**Protein composition of uninfected hybrid tilapia gills [1-278 of 2227]**

Whole gills were taken from uninfected hybrid tilapia (Nile tilapia females crossed with blue tilapia males), the control group in a study of gill infection by the myxozoan parasite Myxobolus bejeranoi. Proteins were identified by label-free mass spectrometry against the Nile tilapia protein database, and their amounts were estimated by iBAQ, which approximates relative molar abundance.

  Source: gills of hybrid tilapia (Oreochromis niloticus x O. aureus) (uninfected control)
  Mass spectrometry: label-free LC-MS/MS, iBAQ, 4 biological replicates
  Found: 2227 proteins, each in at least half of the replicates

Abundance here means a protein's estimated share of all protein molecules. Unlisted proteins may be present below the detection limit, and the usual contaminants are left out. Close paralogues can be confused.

rank	gene or accession	accession	description	abundance (%)	detected in
1	ENSONIP00000047825.1	ENSONIP00000047825.1	hemoglobin subunit alpha-B	7.3	4/4
2	ENSONIP00000036217.1	ENSONIP00000036217.1		7	4/4
3	HBE1	ENSONIP00000076743.1	hemoglobin subunit b	5.9	4/4
4	ENSONIP00000017518.2	ENSONIP00000017518.2		3.7	4/4
5	P62796	P62796	Histone H4	2.9	4/4
6	ENSONIP00000048676.1	ENSONIP00000048676.1	hemoglobin subunit alpha-B	2.8	4/4
7	apoa1b	ENSONIP00000021009.1	apolipoprotein A-I	2.8	4/4
8	actb2	ENSONIP00000056122.1	actin beta	2.1	4/4
9	ENSONIP00000038914.1	ENSONIP00000038914.1		2.1	4/4
10	ENSONIP00000039078.1	ENSONIP00000039078.1		2	4/4
11	ENSONIP00000080093.1	ENSONIP00000080093.1		1.9	4/4
12	pfn1	ENSONIP00000060254.1	profilin-1	1.3	4/4
13	ENSONIP00000061498.1	ENSONIP00000061498.1		1.2	4/4
14	si:ch211-103n10.5	ENSONIP00000056840.1		1.2	4/4
15	ENSONIP00000049432.1	ENSONIP00000049432.1	myosin heavy chain, fast skeletal mus	1.1	4/4
16	mylz3	ENSONIP00000016848.2	myosin light chai	1	4/4
17	LDHB	ENSONIP00000010867.2	lactate dehydrogena	0.99	4/4
18	apoa2	ENSONIP00000020345.2	apolipoprotein A-I	0.92	4/4
19	YWHAB	ENSONIP00000042788.1	14-3-3 protein beta	0.89	4/4
20	ENSONIP00000024404.2	ENSONIP00000024404.2	keratin, type II cytoskeletal 8	0.83	4/4
21	krt94	ENSONIP00000036833.1		0.72	4/4
22	zgc:153867	ENSONIP00000056890.1	myosin light	0.67	4/4
23	cahz	ENSONIP00000008039.2	carbonic anhydrase	0.61	4/4
24	ENSONIP00000011679.2	ENSONIP00000011679.2		0.54	4/4
25	gapdh	ENSONIP00000071420.1	glyceraldehyde-3-p	0.43	4/4
26	prdx2	ENSONIP00000023817.2	peroxiredoxin-1	0.42	4/4
27	ENSONIP00000012587.2	ENSONIP00000012587.2	cofilin 1 (non-muscle), like	0.4	4/4
28	h1-0	ENSONIP00000035030.1	H1.0 linker histone	0.4	4/4
29	atp5fa1	ENSONIP00000052384.1	ATP synthase F1	0.39	4/4
30	ENSONIP00000003400.1	ENSONIP00000003400.1	14-3-3 protein beta/alpha-A	0.39	4/4
31	ENSONIP00000028003.1	ENSONIP00000028003.1	tubulin, beta 2b	0.39	4/4
32	ef-1a	ENSONIP00000050057.1	Oreochromis nilot	0.37	4/4
33	ENSONIP00000053283.1	ENSONIP00000053283.1		0.36	4/4
34	hpxa	ENSONIP00000046535.1	hemopexin	0.35	4/4
35	atp5f1b	ENSONIP00000052845.1	ATP synthase F1 s	0.34	4/4
36	ACTA1	ENSONIP00000001752.2	actin, alpha skele	0.34	4/4
37	anxa1a	ENSONIP00000013511.1	annexin A1	0.33	4/4
38	ckma	ENSONIP00000019935.1	creatine kinase M-typ	0.33	4/4
39	hbae5	ENSONIP00000024895.2	hemoglobin subunit	0.33	4/4
40	ENSONIP00000070587.1	ENSONIP00000070587.1	tubulin alpha chain	0.33	4/4
41	ENSONIP00000047698.1	ENSONIP00000047698.1	fetuin-B	0.31	4/4
42	hbbe3	ENSONIP00000073636.1	hemoglobin subunit	0.31	4/4
43	TPM1	ENSONIP00000053370.1	tropomyosin 1	0.31	4/4
44	Mb	ENSONIP00000022705.1	Oreochromis niloticus	0.3	4/4
45	tubb4bl	ENSONIP00000025480.2		0.3	4/4
46	mdh2	ENSONIP00000026056.2	malate dehydrogenas	0.28	4/4
47	rps21	ENSONIP00000018732.2	ribosomal protein S21	0.28	4/4
48	rps25	ENSONIP00000067985.1	ribosomal protein	0.28	4/4
49	aldoaa	ENSONIP00000025311.1	fructose-bisphosp	0.26	4/4
50	slc25a5	ENSONIP00000003538.2	ADP/ATP translo	0.25	4/4
51	ENSONIP00000008672.1	ENSONIP00000008672.1	14-3-3 protein zeta/delta	0.25	4/4
52	ENSONIP00000009332.2	ENSONIP00000009332.2		0.24	4/4
53	cfl2	ENSONIP00000058284.1	cofilin-2	0.24	4/4
54	fgb	ENSONIP00000040983.1	fibrinogen beta chain	0.23	4/4
55	ENSONIP00000061193.1	ENSONIP00000061193.1	small ubiquitin-related modifier 2	0.23	4/4
56	anxa10	ENSONIP00000012676.2	Oreochromis nilot	0.22	4/4
57	pfn2	ENSONIP00000064528.1	profilin 2	0.22	4/4
58	atp1b1b	ENSONIP00000028974.1	sodium/potassium-t	0.22	4/4
59	RPL7A	ENSONIP00000036780.1	ribosomal protein L	0.22	4/4
60	aldocb	ENSONIP00000048794.1	aldolase C, fruc	0.21	4/4
61	fgg	ENSONIP00000063866.1	fibrinogen gamma cha	0.21	4/4
62	hspa8	ENSONIP00000029014.1	heat shock protein	0.2	4/4
63	epcam	ENSONIP00000070832.1	epithelial cell ad	0.2	4/4
64	ENSONIP00000042041.1	ENSONIP00000042041.1	FK506-binding protein 1	0.2	4/4
65	si:ch211-153b23.5	ENSONIP00000039772.1		0.2	4/4
66	myl1	ENSONIP00000005314.1	myosin light chain	0.2	4/4
67	tfa	ENSONIP00000012371.2	serotransferrin-like	0.19	4/4
68	rpl31	ENSONIP00000076046.1	ribosomal protein	0.19	4/4
69	rpl13	ENSONIP00000007470.1	ribosomal protein L	0.19	4/4
70	rpl22	ENSONIP00000026823.1	60S ribosomal pro	0.19	4/4
71	pdia3	ENSONIP00000069137.1	protein disulfide i	0.18	4/4
72	mdh1aa	ENSONIP00000057625.1	malate dehydrogenase	0.18	4/4
73	rpl18	P69091	Large ribosomal subunit protein eL18	0.18	4/4
74	ENSONIP00000046993.1	ENSONIP00000046993.1	cystatin-B	0.18	4/4
75	hmgb2a	ENSONIP00000008510.2	high mobility grou	0.17	4/4
76	ENSONIP00000071803.1	ENSONIP00000071803.1	eukaryotic translation initiation facto	0.17	4/4
77	tpm4a	ENSONIP00000002923.1	tropomyosin 4	0.17	4/4
78	MYH9	ENSONIP00000010236.2	myosin heavy chain 9	0.16	4/4
79	ATP1A1	ENSONIP00000015658.2	sodium/potassium	0.16	4/4
80	rps8a	ENSONIP00000052607.1	ribosomal protein	0.16	4/4
81	rplp2l	ENSONIP00000060929.1	60S acidic riboso	0.15	4/4
82	ENSONIP00000053649.1	ENSONIP00000053649.1	elongation factor 2	0.15	4/4
83	s100a10b	ENSONIP00000007972.2	protein S100-P	0.15	4/4
84	p4hb	ENSONIP00000047417.1	prolyl 4-hydroxylase	0.15	4/4
85	coro1a	ENSONIP00000056825.1	coronin, actin bin	0.14	4/4
86	USP10	ENSONIP00000036297.1	ubiquitin specific	0.14	4/4
87	agr2	ENSONIP00000020072.1	anterior gradient 2	0.14	4/4
88	RAC2	ENSONIP00000046012.1	ras-related C3 botulin	0.14	4/4
89	ENSONIP00000051834.1	ENSONIP00000051834.1	hemoglobin subunit alpha-B	0.14	4/4
90	rpl6	ENSONIP00000018087.2	ribosomal protein L	0.14	4/4
91	rpl19	ENSONIP00000001138.2	ribosomal protein	0.13	4/4
92	ENSONIP00000001504.1	ENSONIP00000001504.1	alpha-1-antitrypsin homolog	0.13	4/4
93	ENSONIP00000008605.2	ENSONIP00000008605.2	ras-related protein Rab-1A	0.13	4/4
94	ENSONIP00000072248.1	ENSONIP00000072248.1	cytochrome c	0.13	4/4
95	eno3	ENSONIP00000041483.1	enolase 3, (beta, mu	0.13	4/4
96	rpl12	ENSONIP00000067540.1	ribosomal protein L	0.13	4/4
97	COX2	ENSONIP00000053976.1	cytochrome c oxidase subunit	0.13	4/4
98	rps3a	ENSONIP00000012634.1	ribosomal protein	0.13	4/4
99	si:ch211-114n24.6	ENSONIP00000031167.1	tubul	0.13	4/4
100	lrrc71	ENSONIP00000074571.1	leucine rich repe	0.13	4/4
101	rpsa	ENSONIP00000010278.2	40S ribosomal protein	0.13	4/4
102	cox5aa	ENSONIP00000052416.1	cytochrome c oxid	0.13	4/4
103	arpc4	ENSONIP00000032992.1	actin-related prot	0.13	4/4
104	lmna	ENSONIP00000079424.1	lamin A/C	0.13	4/4
105	tagln	ENSONIP00000053574.1	transgelin	0.13	4/4
106	ENSONIP00000054252.1	ENSONIP00000054252.1	myosin regulatory light chain 2, smo	0.12	4/4
107	apoeb	ENSONIP00000020343.2	apolipoprotein Eb	0.12	4/4
108	gstr	ENSONIP00000050138.1	glutathione S-tran	0.12	4/4
109	rpl14	ENSONIP00000034234.1	ribosomal protein	0.12	4/4
110	ENSONIP00000069059.1	ENSONIP00000069059.1	cytochrome c oxidase subunit 6C-1	0.12	4/4
111	rps11	ENSONIP00000071965.1	ribosomal protein	0.12	4/4
112	rps26	ENSONIP00000024003.1	ribosomal protein S	0.12	4/4
113	ACTB	ENSONIP00000037313.1	actin, cytoplasmic	0.12	4/4
114	atp2a1	ENSONIP00000041227.1	sarcoplasmic/endop	0.12	4/4
115	nme2a	ENSONIP00000042960.1	nucleoside diphosp	0.11	4/4
116	rpl28	ENSONIP00000051469.1	ribosomal protein L	0.11	4/4
117	rps14	ENSONIP00000022488.2	ribosomal protein	0.11	4/4
118	rps4x	ENSONIP00000064362.1	ribosomal protein	0.11	4/4
119	ppib	ENSONIP00000051276.1	peptidylprolyl isom	0.11	4/4
120	gapdhs	ENSONIP00000031674.1	glyceraldehyde-3	0.11	4/4
121	ENSONIP00000014590.1	ENSONIP00000014590.1	tropomyosin beta chain	0.11	4/4
122	rpl23a	ENSONIP00000006133.2	ribosomal protei	0.11	4/4
123	rps24	ENSONIP00000078022.1	ribosomal protein	0.11	4/4
124	ENSONIP00000075140.1	ENSONIP00000075140.1	ladderlectin-like	0.11	4/4
125	atp5pf	ENSONIP00000072011.1	ATP synthase peri	0.11	4/4
126	blvrb	ENSONIP00000009680.1	biliverdin reduct	0.11	4/4
127	s100a14	ENSONIP00000055388.1	S100 calcium bi	0.11	4/4
128	fabp4a	ENSONIP00000003299.1	fatty acid-bindi	0.11	4/4
129	cs	ENSONIP00000040957.1	citrate synthase	0.1	4/4
130	ENSONIP00000037719.1	ENSONIP00000037719.1	ribosomal protein L23	0.1	4/4
131	eno1a	ENSONIP00000067914.1	enolase 1	0.1	4/4
132	rps19	ENSONIP00000020360.2	40S ribosomal pro	0.1	4/4
133	ENSONIP00000032214.1	ENSONIP00000032214.1	complement C3	0.1	4/4
134	glrx	ENSONIP00000060431.1	glutaredoxin	0.1	4/4
135	rpl26	ENSONIP00000022288.1	60S ribosomal prot	0.1	4/4
136	s100a10a	ENSONIP00000032624.1	S100 calcium b	0.1	4/4
137	myl9a	ENSONIP00000045112.1	myosin regulatory	0.1	4/4
138	rps6	ENSONIP00000031271.1	ribosomal protein S6	0.1	4/4
139	snrpe	ENSONIP00000072391.1	small nuclear ribo	0.1	4/4
140	avil	ENSONIP00000066226.1	advillin	0.099	4/4
141	desma	ENSONIP00000061096.1	desmin a	0.098	4/4
142	hsp90ab1	ENSONIP00000007472.2	heat shock pro	0.098	4/4
143	anxa11b	ENSONIP00000020333.2	annexin A4	0.098	4/4
144	ENSONIP00000004969.1	ENSONIP00000004969.1	putative TBT binding protein	0.096	4/4
145	cldc1	ENSONIP00000055353.1	perlucin-like pro	0.095	4/4
146	ENSONIP00000012997.2	ENSONIP00000012997.2	tropomyosin alpha-3 chain	0.094	4/4
147	capza1a	ENSONIP00000038400.1	F-actin-capping pro	0.093	4/4
148	rab11al	ENSONIP00000002848.1	ras-related prot	0.091	4/4
149	ENSONIP00000076202.1	ENSONIP00000076202.1		0.091	4/4
150	ran	ENSONIP00000051408.1	RAN, member RAS onco	0.09	4/4
151	idh2	ENSONIP00000065324.1	isocitrate dehydroge	0.09	4/4
152	arpc3	ENSONIP00000004761.2	actin related prote	0.09	4/4
153	col1a2	ENSONIP00000013570.2	Oreochromis nilot	0.09	4/4
154	lcp1	ENSONIP00000031925.1	lymphocyte cytosol	0.089	4/4
155	actr2a	ENSONIP00000045906.1	actin related prote	0.089	4/4
156	slc25a3b	ENSONIP00000002142.2	solute carrier	0.088	4/4
157	ENSONIP00000043069.1	ENSONIP00000043069.1		0.088	4/4
158	ENSONIP00000015019.2	ENSONIP00000015019.2		0.087	4/4
159	WDR1	ENSONIP00000025669.1	WD repeat domain 1	0.087	4/4
160	snrpd3l	ENSONIP00000004821.1	small nuclear rib	0.086	4/4
161	ENSONIP00000070617.1	ENSONIP00000070617.1	ribosomal protein S3	0.086	4/4
162	coro1ca	ENSONIP00000049823.1	coronin, actin b	0.086	4/4
163	fabp3	ENSONIP00000042343.1	fatty acid binding	0.086	4/4
164	msna	ENSONIP00000079261.1	moesin	0.086	4/4
165	COL6A1	ENSONIP00000056740.1	collagen, type VI,	0.086	4/4
166	ENSONIP00000066193.1	ENSONIP00000066193.1	thioredoxin	0.086	4/4
167	capgb	ENSONIP00000023881.1	capping actin prot	0.086	4/4
168	got2b	ENSONIP00000007202.2	dynein regulatory c	0.085	4/4
169	rps23	ENSONIP00000068150.1	ribosomal protein	0.085	4/4
170	C_TRINITY_DN1501_c0_g1_i1_i1.p1	C_TRINITY_DN1501_c0_g1_i1_i1.p1		0.084	4/4
171	ube2d1b	ENSONIP00000050069.1	ubiquitin-conjuga	0.084	4/4
172	S100P	ENSONIP00000001921.1	protein S100-P	0.083	4/4
173	capzb	ENSONIP00000060702.1	capping actin prote	0.082	4/4
174	rps5	ENSONIP00000059852.1	ribosomal protein	0.081	4/4
175	pgam2	ENSONIP00000005010.1	phosphoglycerate m	0.081	4/4
176	ENSONIP00000079945.1	ENSONIP00000079945.1	ribosomal protein S29	0.081	3/4
177	rps13	ENSONIP00000068795.1	ribosomal protein	0.08	4/4
178	lmnb2	ENSONIP00000009754.1	lamin B2	0.08	4/4
179	snrpd2	ENSONIP00000054582.1	small nuclear ri	0.08	4/4
180	actn1	ENSONIP00000071268.1	alpha-actinin-1	0.079	4/4
181	HINT1	ENSONIP00000001139.1	histidine triad nu	0.079	4/4
182	atp5l	ENSONIP00000069597.1	ATP synthase subuni	0.079	4/4
183	ENSONIP00000052024.1	ENSONIP00000052024.1		0.079	4/4
184	rplp0	ENSONIP00000024469.1	ribosomal protein	0.079	4/4
185	hspe1	ENSONIP00000042503.1	heat shock 10 prot	0.078	4/4
186	C_TRINITY_DN1372_c0_g1_i1_i1.p1	C_TRINITY_DN1372_c0_g1_i1_i1.p1		0.077	4/4
187	rpl11	ENSONIP00000053703.1	ribosomal protein	0.077	4/4
188	actr3	ENSONIP00000059989.1	ARP3 actin related	0.076	4/4
189	myh7	ENSONIP00000038694.1	myosin-7	0.074	4/4
190	ENSONIP00000079532.1	ENSONIP00000079532.1	14-3-3 protein epsilon	0.074	4/4
191	atp5po	ENSONIP00000016285.1	ATP synthase peri	0.074	4/4
192	scinlb	ENSONIP00000013269.2	scinderin like b	0.073	4/4
193	rpl4	ENSONIP00000070767.1	ribosomal protein L4	0.073	4/4
194	cap1	ENSONIP00000041992.1	cyclase associated	0.073	4/4
195	ARHGDIA	ENSONIP00000074430.1	rho GDP-dissociat	0.073	4/4
196	rps7	ENSONIP00000028279.1	ribosomal protein S	0.073	4/4
197	rps9	ENSONIP00000049626.1	ribosomal protein	0.072	4/4
198	tnni2a.1	ENSONIP00000013549.2	troponin I type 2a	0.072	4/4
199	gdi2	ENSONIP00000073052.1	rab GDP dissociati	0.071	4/4
200	rpl15	ENSONIP00000012959.1	ribosomal protein	0.071	4/4
201	rpl7	ENSONIP00000044223.1	ribosomal protein L	0.071	4/4
202	uqcr10	ENSONIP00000078960.1	cytochrome b-c1 c	0.071	4/4
203	lgals9l3	ENSONIP00000018640.1	galectin-9	0.071	4/4
204	rps16	ENSONIP00000000008.1	ribosomal protein	0.07	4/4
205	ENSONIP00000017728.2	ENSONIP00000017728.2		0.07	4/4
206	sod1	ENSONIP00000076140.1	superoxide dismuta	0.069	4/4
207	ENSONIP00000014465.1	ENSONIP00000014465.1	tubulin beta chain	0.069	4/4
208	ENSONIP00000037820.1	ENSONIP00000037820.1		0.068	4/4
209	prdx6	ENSONIP00000069895.1	peroxiredoxin-6	0.068	4/4
210	neurod1	ENSONIP00000008653.2	neuronal differ	0.068	4/4
211	cpne1	ENSONIP00000079827.1	copine I	0.067	4/4
212	hspa5	ENSONIP00000078043.1	endoplasmic reticu	0.067	4/4
213	GSTO1	ENSONIP00000067630.1	glutathione S-tran	0.067	4/4
214	tpt1	ENSONIP00000067763.1	tumor protein, tra	0.066	4/4
215	rps2	ENSONIP00000002909.1	ribosomal protein S2	0.066	4/4
216	rps10	ENSONIP00000018564.2	ribosomal protein S1	0.065	4/4
217	pkma	ENSONIP00000048982.1	pyruvate kinase PKM	0.065	4/4
218	atp5pd	ENSONIP00000055930.1	ATP synthase perip	0.064	4/4
219	rpl30	ENSONIP00000051882.1	ribosomal protein	0.064	4/4
220	vdac2	ENSONIP00000041039.1	voltage dependent	0.064	4/4
221	ENSONIP00000069154.1	ENSONIP00000069154.1	myosin heavy chain, fast skeletal mu	0.064	4/4
222	rps12	ENSONIP00000068109.1	ribosomal protein S	0.064	4/4
223	anxa4	ENSONIP00000049038.1	annexin A4	0.063	4/4
224	scinla	ENSONIP00000024213.2	scinderin like a	0.063	4/4
225	ENSONIP00000034972.1	ENSONIP00000034972.1	calreticulin 3b	0.063	4/4
226	rpl36	ENSONIP00000031255.1	ribosomal protein	0.062	4/4
227	snrpf	ENSONIP00000068044.1	small nuclear rib	0.062	4/4
228	rap1aa	ENSONIP00000021129.1	ras-related prote	0.061	4/4
229	bhmt	ENSONIP00000009307.2	betaine--homocystein	0.061	4/4
230	rpl3	ENSONIP00000012220.2	ribosomal protein L3	0.061	4/4
231	rpl10a	ENSONIP00000048578.1	ribosomal protein	0.06	4/4
232	ENSONIP00000066162.1	ENSONIP00000066162.1	hemoglobin embryonic subunit alpha-li	0.059	4/4
233	cbx3a	ENSONIP00000005779.2	chromobox protein	0.059	4/4
234	rpl24	ENSONIP00000064520.1	ribosomal protein	0.059	4/4
235	anxa13	ENSONIP00000070757.1	annexin A13	0.058	4/4
236	rpl9	ENSONIP00000011307.1	ribosomal protein L9	0.058	4/4
237	slc4a1a	ENSONIP00000075725.1	band 3 anion exc	0.058	4/4
238	rpl13a	ENSONIP00000063014.1	ribosomal protein	0.057	4/4
239	myh11a	ENSONIP00000076702.1	myosin heavy chain	0.057	4/4
240	ppiab	ENSONIP00000000799.1	peptidyl-prolyl c	0.057	4/4
241	cirbpa	ENSONIP00000012789.1	cold inducible RN	0.056	4/4
242	plgrkt	ENSONIP00000004691.2	plasminogen recept	0.056	4/4
243	ENSONIP00000076985.1	ENSONIP00000076985.1	protein S100-A16	0.056	3/4
244	cox4i1	ENSONIP00000052257.1	cytochrome c oxid	0.056	4/4
245	zgc:63587	ENSONIP00000050463.1	septin-2	0.055	4/4
246	ENSONIP00000042807.1	ENSONIP00000042807.1		0.055	4/4
247	ahcy	ENSONIP00000036362.1	adenosylhomocysteina	0.055	4/4
248	ENSONIP00000013190.1	ENSONIP00000013190.1	calponin-2	0.055	4/4
249	atp5md	ENSONIP00000043506.1	ATP synthase memb	0.055	4/4
250	rack1	ENSONIP00000016329.1	Oreochromis nilotic	0.054	4/4
251	btd	ENSONIP00000080027.1	biotinidase	0.054	4/4
252	myh9a	ENSONIP00000049035.1	myosin-9	0.054	4/4
253	gsta	ENSONIP00000035864.1	Oreochromis niloti	0.054	4/4
254	clic1	ENSONIP00000024745.2	chloride intracell	0.054	4/4
255	ENSONIP00000023752.1	ENSONIP00000023752.1	ribosomal protein S15a	0.054	4/4
256	tnni1d	ENSONIP00000034903.1	troponin I, slow	0.054	4/4
257	gpd1c	ENSONIP00000060111.1	glycerol-3-phosph	0.053	4/4
258	aldob	ENSONIP00000056252.1	aldolase b, fructos	0.053	4/4
259	cox6b2	ENSONIP00000053123.1	cytochrome c oxid	0.053	4/4
260	ENSONIP00000039117.1	ENSONIP00000039117.1	sodium/potassium-transporting ATPas	0.053	4/4
261	pgk1	ENSONIP00000021862.1	phosphoglycerate ki	0.052	4/4
262	sncga	ENSONIP00000056521.1	synuclein gamma	0.052	4/4
263	ENSONIP00000015992.2	ENSONIP00000015992.2	high mobility group box 1a	0.052	4/4
264	rps28	ENSONIP00000041950.1	ribosomal protein	0.052	4/4
265	mgp	ENSONIP00000010481.2	matrix Gla protein	0.051	4/4
266	ENSONIP00000021186.2	ENSONIP00000021186.2	peptidyl-prolyl cis-trans isomerase	0.051	4/4
267	cndp2	ENSONIP00000052514.1	carnosine dipeptid	0.051	4/4
268	ssr4	ENSONIP00000035885.1	signal sequence re	0.051	4/4
269	pdhb	ENSONIP00000071753.1	pyruvate dehydrogen	0.051	4/4
270	hspd1	ENSONIP00000017312.1	heat shock protei	0.051	4/4
271	rpl21	ENSONIP00000017766.1	ribosomal protein L	0.051	4/4
272	psme1	ENSONIP00000010228.1	proteasome activat	0.05	4/4
273	atp5f1e	ENSONIP00000063185.1	ATP synthase F1	0.05	4/4
274	ENSONIP00000020342.1	ENSONIP00000020342.1	apolipoprotein A-I	0.05	4/4
275	ENSONIP00000073091.1	ENSONIP00000073091.1	mannose-binding protein C	0.05	4/4
276	rpl34	ENSONIP00000064433.1	ribosomal protein	0.05	4/4
277	tpi1b	ENSONIP00000028550.1	triosephosphate i	0.05	4/4
278	rpl18a	ENSONIP00000027336.1	ribosomal protei	0.049	4/4

Hemoglobin chains, histone H4, apolipoprotein A-I and actin rank highest, which reflects the large blood volume perfusing gill lamellae. Skeletal muscle myosins, myosin light chains and muscle creatine kinase come from the muscles that move the gill arches. Carbonic anhydrase and keratin 8 fit the gill's role in gas and ion exchange and its epithelial surface.